# PF3D7_1470600, RAP protein, putative in Plasmodium falciparum

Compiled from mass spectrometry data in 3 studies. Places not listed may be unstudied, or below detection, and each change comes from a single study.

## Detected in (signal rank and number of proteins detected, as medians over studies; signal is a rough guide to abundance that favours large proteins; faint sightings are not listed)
  gametocytes: no. 1700 of 4300 (1 study)
  cultured cells: no. 1600 of 3800 (2 studies, 1400 to 1900)
  asexual blood stage (Plasmodium falciparum with Homo sapiens): no. 3700 of 5900 (1 study)